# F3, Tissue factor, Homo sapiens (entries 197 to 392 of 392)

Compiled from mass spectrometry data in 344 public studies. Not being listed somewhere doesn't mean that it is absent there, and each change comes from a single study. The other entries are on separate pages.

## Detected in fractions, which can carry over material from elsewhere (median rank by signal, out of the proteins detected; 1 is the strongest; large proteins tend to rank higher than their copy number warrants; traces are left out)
  MDA-MB-231 cells, extracellular vesicles: rank 110 of 1800 (7 studies, 23 to 460)
  HaCaT cells, cell surface: rank 96 of 1100 (1 study)
  MDA-MB-231 cells, membranes: rank 220 of 4300 (1 study)
  trophectoderm stem cells, cell surface: rank 130 of 1000 (1 study)
  MCF10A cells, extracellular vesicles: rank 150 of 1300 (2 studies, 130 to 160)
  DOK cells, migrasomes: rank 210 of 2300 (1 study)
  myoblasts, membranes: rank 280 of 3000 (1 study)
  SK-OV-3 cells, extracellular vesicles: rank 180 of 1200 (1 study)
  HFFF-TERT fibroblasts, cell surface: rank 240 of 1900 (2 studies, 180 to 300)
  MDA-MB-231 cells, perchloric acid-soluble fraction: rank 130 of 540 (1 study)
  glioblastoma cells, mitochondria-associated membranes: rank 500 of 7500 (1 study)
  IMR-90 cells, lysosomes: rank 210 of 1300 (1 study)
  placental mesenchymal stromal cells, extracellular vesicles: rank 180 of 880 (1 study)
  MRC-5 cells, extracellular vesicles: rank 180 of 830 (1 study)
  brain, extracellular vesicles: rank 320 of 2400 (2 studies, 280 to 370)
  BxPC-3 cells, extracellular vesicles: rank 170 of 650 (1 study)
  nasal epithelial cells, mucus: rank 460 of 4000 (1 study)
  ARPE-19 cells, extracellular vesicles: rank 300 of 1700 (1 study)
  pancreatic stellate cells, cell surface: rank 320 of 1800 (1 study)
  ARPE-19 cells, early endosomes: rank 400 of 2600 (1 study)
  SHEP21N cells, membranes: rank 560 of 3200 (1 study)
  urine, extracellular vesicles: rank 440 of 1500 (1 study)
  amniotic fluid, extracellular vesicles: rank 710 of 3400 (3 studies, 470 to 1300)
  MDA-MB-231 cells, nucleus: rank 860 of 4600 (1 study)
  pancreatic cancer cell lines, nucleus: rank 670 of 2800 (1 study)
  angular gyrus, Sarkosyl-soluble fraction: rank 880 of 4000 (1 study)
  PNT2 cells, membranes: rank 770 of 3000 (1 study)
  ARPE-19 cells, late endosomes: rank 690 of 2400 (1 study)
  fibroblasts, mitochondria: rank 700 of 2300 (1 study)
  bronchial epithelial cells, mucus: rank 920 of 4000 (1 study)
  fibroblasts, organelles: rank 1400 of 6700 (1 study)
  16HBE14o- cells, microvesicles: rank 1000 of 3800 (1 study)
  16HBE14o- cells, microvesicles (Homo sapiens with Mycobacteroides abscessus): rank 1100 of 4500 (1 study)
  MDA-MB-231 cells, cytosol: rank 1200 of 4200 (1 study)
  retina, RIPA buffer extract: rank 1300 of 4600 (1 study)
  spinal cord, synaptoneurosomes: rank 1500 of 5500 (1 study)
  fibroblasts, organelles (Homo sapiens with Murine respirovirus): rank 1700 of 6700 (1 study)

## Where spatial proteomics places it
  plasma membrane: MRC-5 cells, fibroblasts, HFFF2 cells, SGBS preadipocytes, CFBE41o- cells
  endoplasmic reticulum, including peroxisome: HCC827 cells, NCI-H322 cells, U251 cells

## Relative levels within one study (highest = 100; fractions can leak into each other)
  upper aerodigestive tract cancer cell lines 100, esophagus cancer cell lines 95, urinary tract cancer cells 83, thyroid cancer cells 78, down to haematopoietic and lymphoid cancer cell lines 9
  HCC1937 cells 100, HCC1954 cells 50, HCC1187 cells 15, HCC1569 cells 14, down to LCC2 cells 8
  BT-20 cells 100, SUM149PT cells 67, HCC38 cells 64, HCC1143 cells 21, down to T47D cells 9
  MDA-MB-231 cells 100, HCC1937 cells 38, MDA-MB-468 cells 25, SUM185PE cells 10, down to HCC2157 cells 7
  foreskin fibroblasts 100, embryoid bodies 24, embryonic stem cells 23
  foreskin fibroblasts 100, embryoid bodies 28, embryonic stem cells 22
  SU.86.86 cells 100
  PNT2 cells membranes 100
  fractions of trophectoderm stem cells: extracellular vesicles 100, nanovesicles 2, whole 1
  RPE1 cells 100, HCT116 cells 10, U2OS cells 3, HEK293T cells 1
  SNU-387 cells 100, PH5CH hepatocytes 17, SNU-182 cells 7, HuH-6 cells 5, down to HLF cells 3
  A431 cells 100, LPS141 cells 8, NCI-H1975 cells 4
  Panc 10.05 cells 100, SW1990 cells 63, HPAC cells 27, AsPC-1 cells 2
  SNU-387 cells 100, PH5CM-LTb1 cells 19, PH5CH cells 17, PH5CH-LTm cells 9, down to HLF cells 3
  GIN8 cells membranes 100, GIN28 cells membranes 31, astrocytes membranes 17
  SK-OV-3 cells 100, CaOV3 cells 74, IGROV1 cells 24, ES-2 cells 3
  MDA-MB-231 cells 100, MCF10A cells 2, BT-549 cells 2

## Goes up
  human stem cell-derived lung alveolar type II epithelial cells; nsp15 H235A EndoU mutant vs wild-type SARS-CoV-2 (72 h): 1.6-fold (n=3)
  human stem cell-derived lung alveolar type II epithelial cells; nsp15 K290A EndoU mutant vs wild-type SARS-CoV-2 (72 h): 1.6-fold (n=3)
  extracellular vesicles isolated from human amniotic fluid; term vs second trimester gestation: 2.6-fold (n=6)
  angular gyrus of human brain, sarkosyl-insoluble fraction; Alzheimer's disease vs age-matched controls: 2-fold (n=44)
  human ASC/TERT1 adipose-derived mesenchymal stem cells carrying an empty vector; osteogenic induction for 14 days vs growth medium (day 0), mock control cells: quantified only in mock day 14 (n=3)
  brain tissue from human donors; c9+FTLD-TDP vs healthy control: 1.7-fold (n=10)
  human BxPC-3 pancreatic ductal adenocarcinoma cells; RS-35d (20 µM, 24 h) vs DMSO vehicle: 3.7-fold (n=3)
  human Calu-3 lung adenocarcinoma cells; ancestral SARS-CoV-2 (3 days) vs not infected: 1.3-fold (n=3)
  human Calu-3 lung adenocarcinoma cells; alpha variant SARS-CoV-2 (3 days) vs not infected: 1.6-fold (n=3)
  human Calu-3 lung adenocarcinoma cells; ancestral SARS-CoV-2 (7 days) vs UV-inactivated ancestral virus: 2-fold (n=3)
  human Calu-3 lung adenocarcinoma cells; ancestral SARS-CoV-2 (7 days) vs not infected: 2.4-fold (n=3)
  human Calu-3 lung adenocarcinoma cells; alpha variant SARS-CoV-2 (7 days) vs not infected: 3.7-fold (n=3)
  human clear cell renal cell carcinoma (ccRCC) cell line cells; STBD1 siRNA knockdown vs control siRNA: 2-fold (n=3)
  differentiated epithelial cells of human colon organoids grown in vitro vs stem cells of human colon organoids grown in vitro; differentiated cells vs stem cells: 1.8-fold (n=3)
  cultured human cells; STM METTL3 inhibitor vs DMSO: 1.7-fold (n=4)
  adipocytes differentiated in culture from stromal vascular fraction cells of human subcutaneous adipose tissue; rosiglitazone vs solvent control: 1.6-fold (n=7)
  primary normal human epidermal keratinocytes (NHEK) expanded in culture; UVA irradiation (7 days) vs unirradiated: 2.9-fold (n=3)
  frontal cortex tissue homogenates from human donors; Alzheimer's disease (Braak 4-6) vs non-demented controls (Braak 0-3): 1.5-fold (n=30)
  human Hap1 cells; chloroquine vs untreated: 3.4-fold (n=2)
  human HCT116 colorectal cancer cells; BRG1 knockout after 8 months vs early time point: 2.4-fold (n=2)
  human HepG2 cells; simvastatin (25 µM, 48 h) vs vehicle control: 2.6-fold (n=3, technical repeats)
  human HMC3 microglia cells; PLD3 knockout vs wild type: 2.8-fold (n=3)
  human Hs578T breast cancer cells; CD44 siRNA knockdown vs control: 1.4-fold (n=3)
  human HT-1080 cells; NCGC-6782 (1 µM, 24 h) vs DMSO: 7.6-fold (n=4)
  NP-40-soluble fraction of human IMR90 lung fibroblasts; replicative senescent vs proliferative: 2-fold (n=4)
  NP-40-soluble fraction of human IMR90 lung fibroblasts; replicative senescent vs proliferative, both ATP-supplemented: 1.7-fold (n=4)
  total lysate of human IMR90 lung fibroblasts; replicative senescent vs proliferative: 2-fold (n=4)
  proliferative early-passage human IMR90 lung fibroblasts; Inflachromene (5 days) vs untreated: 2.5-fold (n=3)
  proliferative early-passage human IMR90 lung fibroblasts; serum starvation (0.01% FBS, 1 day) vs complete medium: 2.1-fold (n=3)
  human IMR90 lung fibroblasts; replicative senescent vs proliferative cells: 2.6-fold (n=4)
  human IMR90 lung fibroblasts; replicative senescence vs proliferative cells: 2.1-fold (n=4)
  human IMR90 lung fibroblasts; replicative senescence vs proliferative: 2.2-fold (n=4)
  human IMR90 lung fibroblasts; replicative senescence vs proliferative, both treated with 8 uM Bortezomib for 4 h: 2.1-fold (n=4)
  induced hepatocytes differentiated from human iPSCs in culture vs human induced pluripotent stem cells; induced hepatocytes vs iPSCs, both control: 7.9-fold (n=5)
  human induced pluripotent stem cells differentiated into keratinocytes in culture; day 17 of differentiation vs day 0: 4.4-fold (n=5)
  human Ff-I01 iPSCs differentiated into hepatocyte-like cells in 2D culture; day 4 of differentiation vs day 0 iPSCs: 3.4-fold (n=2)
  human Ff-I01 iPSCs differentiated into hepatocyte-like cells in 2D culture; day 7 of differentiation vs day 0 iPSCs: 7.1-fold (n=3)
  human Ff-I01 iPSCs differentiated into hepatocyte-like cells in 2D culture; day 9 of differentiation vs day 0 iPSCs: 4.2-fold (n=3)
  human Ff-I01 iPSCs differentiated into hepatocyte-like cells in 2D culture; day 11 of differentiation vs day 0 iPSCs: 8.4-fold (n=3); this study has 3 more such comparisons
  membrane proteins from human lung adenocarcinoma cell lines; CL1-5 cell line vs CL1-0 cell line: quantified only in CL1-5 (n=3)
  human MCF10A cells; TGF-β1 (10 days) vs untreated: 1.5-fold (n=2)
  human MDA-MB-231 breast cancer cells; palbociclib (7 days) vs DMSO, in serum-containing medium: 2.6-fold (n=2)
  human MDA-MB-231 breast cancer cells; palbociclib (7 days) vs DMSO, serum-free medium for the last 24 h: 2.5-fold (n=3)
  serum-free culture medium of human MDA-MB-231 breast cancer cells; palbociclib (7 days) vs DMSO: 2.6-fold (n=3)
  human MDA-MB-231 breast cancer cells; Melbourne Medium vs conventional DMEM, both in 2D culture: 1.9-fold (n=4)
  human MDA-MB-231 breast cancer cells vs human MCF-10A breast epithelial cells; MDA-MB-231 triple-negative breast cancer cells vs non-tumorigenic MCF-10A cells: 46-fold (n=9)
  human MHH-ES-1 Ewing sarcoma cells with doxycycline-inducible EWSR1-FLI1 shRNA; doxycycline-induced EWSR1-FLI1 knockdown vs untreated: 3.5-fold (n=3)
  primary human nasal epithelial cells differentiated at air-liquid interface; SARS-CoV-2 infection (72 h) vs mock infection: 1.4-fold (n=6)
  human OVCAR3 ovarian cancer cells; wheldone (1 µM, 24 h) vs DMSO: 1.9-fold (n=3)
  human PaTu-8988T pancreatic cancer cells; 500 nM brequinar (24 h) vs DMSO: 1.3-fold (n=3)
  human RD-ES Ewing sarcoma cells with doxycycline-inducible EWSR1-FLI1 shRNA; doxycycline-induced EWSR1-FLI1 knockdown vs untreated: 2.4-fold (n=3)
  human ReNcell neural stem cells differentiated into neurons; day 3 vs day 0 of neuronal induction, 2D culture: 2-fold (n=2)
  human ReNcell neural stem cells differentiated into neurons; day 8 vs day 0 of neuronal induction, 2D culture: 4.2-fold (n=2)
  human ReNcell neural stem cells differentiated into neurons; day 18 vs day 0 of neuronal induction, 2D culture: 5.5-fold (n=2)
  human ReNcell neural stem cells differentiated into neurons; day 8 vs day 0 of neuronal induction, 3D culture: 1.8-fold (n=2)
  human ReNcell neural stem cells differentiated into neurons; day 18 vs day 0 of neuronal induction, 3D culture: 2-fold (n=2)
  human induced pluripotent stem cell-derived retinal pigment epithelium monolayers; 12 h after enzymatic dissociation vs undissociated monolayer: 1.5-fold (n=3)
  human induced pluripotent stem cell-derived retinal pigment epithelium monolayers; 48 h after enzymatic dissociation vs undissociated monolayer: 1.4-fold (n=3)
  human SW1222 colorectal cancer cells; hypoxia vs normoxia, both at pH 6.4: 2.9-fold (n=3)
  human SW1222 colorectal cancer cells; acidic pH 6.4 vs pH 7.4, both in hypoxia: 3.5-fold (n=3)
  syncytiotrophoblasts differentiated in culture from human trophoblast stem cells; BAP1 overexpression vs control, after syncytiotrophoblast differentiation: 3.7-fold (n=3)
  small extracellular vesicles from human triple-negative breast cancer cells; chloroquine vs untreated: 1.3-fold (n=3)
  human U251 glioblastoma cells; 10 µM ALGERNON (72 h) vs untreated: 1.7-fold (n=3)
  human WI-38 fibroblasts made senescent by etoposide treatment; RAD23B siRNA vs non-targeting control siRNA, in etoposide-induced senescent cells: 1.7-fold (n=4)
  human WI-38 fibroblasts replicatively senescent at population doubling level 68; RAD23B siRNA vs non-targeting control siRNA, in replicatively senescent cells: 1.7-fold (n=4)
  human WI-38 fibroblast cells; aging vs control: 2.5-fold

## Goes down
  human 22Rv1 prostate cancer cells vs human RWPE-1 benign prostate epithelial cells; 22Rv1 prostate cancer cells vs benign RWPE-1 cells, both in MEM: quantified only in RWPE-1 MEM (n=3)
  human A1847 ovarian cancer cells; dBET6-resistant vs parental: 2.1-fold (n=4)
  human A1847 ovarian cancer cells; thalidomide-degrader-resistant vs parental: 2.1-fold (n=4)
  human A431 epidermoid carcinoma cells; gefitinib (48 h) vs untreated, both with BCL6 siRNA: 1.4-fold (n=3)
  cultured human cells; covalent PIN1 inhibitor CL41 vs DMSO: 1.7-fold (n=2)
  cultured human cells; covalent PIN1 inhibitor CL71 vs DMSO: 2.2-fold (n=2)
  cultured human cells; covalent PIN1 inhibitor CL74 vs DMSO: 1.5-fold (n=2)
  cultured human cells (FamC set); Torin plus CK2 inhibitor vs Torin alone: 1.6-fold (n=4)
  human Daoy medulloblastoma cells; LIN28B siRNA vs non-targeting control siRNA: 2.1-fold (n=3)
  patient-derived GNS166 glioma stem cells cultured as adherent neural stem cell cultures; 5 µM FRB56 vs untreated: 1.6-fold (n=4)
  human HaCaT keratinocytes; high-irradiance blue light vs dark control: quantified only in control (n=3)
  human HCC827 lung adenocarcinoma cells; gefitinib-resistant HCC827/GR vs parental HCC827: 3.2-fold (n=3)
  human HCT116 cells with auxin-inducible degron-tagged UPF1; auxin-induced UPF1 depletion (24 h) vs DMSO: 1.5-fold (n=4)
  human HCT116 colorectal cancer cells; CSC-enriched spheroids in serum-free 3D culture vs adherent parental cells in serum-containing medium: quantified only in parental adherent (n=3)
  human HEK cells with inducible His-tagged SPG7; doxycycline-induced SPG7 E409Q vs uninduced (DMSO): 2.1-fold (n=5)
  immature hepatocytes (day 16 of differentiation) derived from human embryonic stem cells; HNF4A DNA-binding domain deletion vs wild type, at day 16: quantified only in Day 16 WT (n=4)
  human HMC3 microglial cells; Torin2 (24 h) vs DMSO: 2-fold (n=3)
  human Huh7 cells; 10 µM DUBTAC A1 (48 h) vs DMSO: 2-fold (n=3)
  proliferative early-passage human IMR90 lung fibroblasts; DMAG-17 (3 days) vs untreated: 3.4-fold (n=3)
  proliferative early-passage human IMR90 lung fibroblasts; hydrogen peroxide (2 h, lysed 24 h later) vs untreated: 2-fold (n=3)
  human induced pluripotent stem cells 201B7 vs human dermal fibroblasts HDF1388 in culture; iPSC 201B7 vs parental dermal fibroblasts: quantified only in Fibroblasts (n=3)
  small extracellular vesicles from the supernatant of human iPSC-derived astrocytes; JC polyomavirus infection (day 14) vs mock infection: 1.9-fold (n=4)
  small extracellular vesicles from the supernatant of human iPSC-derived astrocytes; JC polyomavirus infection (day 21) vs mock infection: 1.7-fold (n=4)
  small extracellular vesicles from the supernatant of human iPSC-derived astrocytes; JC polyomavirus infection (day 28) vs mock infection: 2.6-fold (n=4)
  small extracellular vesicles from the supernatant of human iPSC-derived astrocytes; TNFα and IL-1β stimulation (14 days) vs unstimulated: 2.4-fold (n=5)
  human jejunal enteroids derived from adult stem cells; apical-out suspension culture vs Matrigel culture, both in differentiation medium for 6 days: 7.4-fold (n=4)
  human JMSU1 bladder cancer cells; erdafitinib-resistant vs parental: 2.4-fold (n=3)
  fresh-frozen tumour tissue from patients with liver or bile duct cancers; hepatocellular carcinoma vs intrahepatic cholangiocarcinoma on normal liver: 2.5-fold (n=6)
  human LNCaP prostate cancer cells vs human RWPE-1 benign prostate epithelial cells; LNCaP prostate cancer cells vs benign RWPE-1 cells, both in MEM: quantified only in RWPE-1 MEM (n=3)
  early-stage non-small cell lung cancer tumours; large cell neuroendocrine carcinoma vs adenocarcinoma: 1.9-fold (n=10)
  human LX2 hepatic stellate cells; 25% cell-free amniotic fluid vs none, both with TGFb: 1.6-fold (n=3)
  human MDA-MB-231 breast cancer cells; NEDD4 siRNA knockdown vs control siRNA: 1.3-fold (n=3)
  primary human myotubes differentiated in culture from skeletal muscle myoblasts in serum-free medium; IGF1 supplementation vs none, day 1 of differentiation: 1.5-fold (n=4)
  primary human myotubes differentiated in culture from skeletal muscle myoblasts in serum-free medium; day 10 vs day 1 of differentiation, without IGF1: 4.6-fold (n=4)
  primary human myotubes differentiated in culture from skeletal muscle myoblasts in serum-free medium; day 10 vs day 1 of differentiation, with IGF1: 1.9-fold (n=4)
  human NCI-H1944 lung adenocarcinoma cells; IFN-γ (48 h) vs no IFN-γ, both with negative control siRNA: 1.7-fold (n=3)
  human NCI-H1944 lung adenocarcinoma cells; IFN-γ (48 h) vs no IFN-γ, both with PTP4A1 siRNA: 1.7-fold (n=3)
  pancreatic cells differentiated in vitro from human embryonic stem cell line HUES8; day 59 duct-like organoids vs day 13 pancreatic progenitors: 1.4-fold (n=3)
  human PaTu-8902 pancreatic cancer cells; 5 uM brequinar (24 h) vs DMSO: 1.4-fold (n=3)
  human PaTu-8902 pancreatic cancer cells; 5 uM brequinar (7 days) vs DMSO: 1.4-fold (n=3)
  human PaTu-8988T pancreatic cancer cells; 5 uM brequinar (24 h) vs DMSO: 1.7-fold (n=3)
  human PC3 prostate cancer cells vs human RWPE-1 benign prostate epithelial cells; PC3 prostate cancer cells vs benign RWPE-1 cells, both in MEM: quantified only in RWPE-1 MEM (n=3)
  bioprinted 3D vascularized placenta barrier tissue models made from primary human trophoblasts and stroma cells; late-stage vs early-stage model: 2.7-fold (n=3)
  in vitro differentiated human SGBS adipocytes; 10 µM TBBPS vs DMSO (8 days): 1.6-fold (n=4)
  in vitro differentiated human SGBS adipocytes; 10 µM TCBPS vs DMSO (8 days): 1.8-fold (n=4)
  membrane protein fraction (Triton X-114 detergent phase) of human SHEP21N neuroblastoma cells; 50 nM IMP1088 for 18 h vs DMSO: 3-fold (n=3)
  human T-5H-FC#1 myxoid liposarcoma model cells transduced with lentiviral shRNA, grown as adherent monolayer cultures; GPX1 shRNA knockdown vs non-targeting control shRNA: 4.5-fold (n=3)
  human naive pluripotent stem cells differentiated in 2D culture toward trophectoderm; 2% DMSO vs N2B27 medium without DMSO: 1.9-fold

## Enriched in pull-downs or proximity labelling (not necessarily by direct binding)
  surface-biotinylated proteins from immortalized human astrocyte cell line; biotin-labelled surface pull-down vs no-biotin control: quantified only in Astro biotin (n=3)
  streptavidin pull-downs of surface proximity-biotinylated proteins from human BLM melanoma cells; anti-PD-L1 proximity biotinylation pull-down vs IgG1 isotype control: 4.3-fold (n=3)
  anti-FLAG pull-downs from human MDA-MB-231 cells; Flag-UBL3 pull-down vs Flag empty vector: quantified only in Flag-UBL3 (n=3)
  anti-FLAG pull-downs from human MDA-MB-231 cells; Flag-UBL3 pull-down vs Flag-UBL3 C113/114A mutant pull-down: quantified only in Flag-UBL3 (n=3)
  surface-biotinylated proteins from human NCH82 glioblastoma cells; biotin-labelled surface pull-down vs no-biotin control: quantified only in NCH82 biotin (n=3)
  NeutrAvidin pull-downs from polarized human T84 cell monolayers on transwell inserts; basolateral biotinylated pull-down vs non-biotinylated background: 7.3-fold (n=4)
  streptavidin pull-downs from human U87MG glioma cells; surface-biotinylated capture vs control capture, hypoxia: quantified only in Surface hypoxia (n=3)
  streptavidin pull-downs from human U87MG glioma cells; endocytosed biotinylated capture vs control capture, hypoxia: quantified only in Endocytosed hypoxia (n=3)

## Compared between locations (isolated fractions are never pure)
  extracellular vesicles isolated by density gradient from postmortem brain tissue of individuals with Alzheimer's disease; density fraction 8 vs fraction 1: 1.9-fold lower (n=5)
  Homo sapiens cardiac progenitor cells extracellular vesicles; P1 subpopulation vs unfractionated bulk sEVs: 2.3-fold higher (n=4)
  Homo sapiens cardiac progenitor cells extracellular vesicles; P2 subpopulation vs unfractionated bulk sEVs: 2-fold higher (n=4)
  cortical brain tissue of healthy adult humans; isolated cerebral vessels vs bulk cortical tissue: 3-fold lower (n=4)
  Homo sapiens; fibroblasts vs embryonic stem cells: 2.3-fold higher (n=3)
  Homo sapiens; foreskin fibroblasts vs H9 embryonic stem cells: 4.2-fold higher (n=3)
  Homo sapiens; foreskin fibroblasts vs HS980 embryonic stem cells: 4.3-fold higher (n=3)
  Homo sapiens; hepatic stellate cells vs hepatocytes: quantified only in Stellate cells (n=3)
  Homo sapiens; KURAMOCHI vs CAOV3 cells: quantified only in CAOV3 (n=6)
  serum-free conditioned medium of human MRC5 lung fibroblasts; extracellular vesicle fraction vs soluble factor fraction: quantified only in EV fraction (n=5)
  Homo sapiens prefrontal cortex; large EVs vs small EVs, both from non-demented controls: 2.2-fold lower (n=3, technical repeats)
  Homo sapiens; SCC-25 cells vs HSC-6 cells: 7.4-fold higher (n=3)
  Homo sapiens trophectoderm stem cells; extracellular vesicles vs whole cell lysate: 110-fold higher (n=6)
  Homo sapiens; whole adipose tissue vs stromal vascular fraction: 1.5-fold higher (n=7)

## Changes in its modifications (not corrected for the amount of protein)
  S290 phosphorylation (P13726): human OVCAR5 ovarian cancer cells; cisplatin for 24 h vs untreated, V5-CT45 cells: 2-fold lower (n=4)
  S290 phosphorylation (P13726): human RPE1 epithelial cells; DYRK1B-SFB overexpression (doxycycline, 36 h) vs DYRK1B control line: 4.1-fold higher (n=2)
  S295 phosphorylation (P13726): human OVCAR5 ovarian cancer cells; cisplatin for 24 h vs untreated, V5 control cells: 1.9-fold lower (n=4)
  S295 phosphorylation (P13726): human OVCAR5 ovarian cancer cells; cisplatin for 24 h vs untreated, V5-CT45 cells: 2.5-fold lower (n=4)